**Man1c1 – alpha-1,2-Mannosidase, Rattus norvegicus [D3Z979]**

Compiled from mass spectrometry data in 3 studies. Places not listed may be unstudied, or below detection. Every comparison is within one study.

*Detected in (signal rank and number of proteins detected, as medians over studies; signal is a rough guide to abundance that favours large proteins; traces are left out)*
• heart | no. 2400 of 6700 (1 study)
• bone marrow mesenchymal stromal cells | no. 3100 of 7300 (1 study)
• neurointermediate lobe of pituitary | no. 4800 of 7800 (1 study)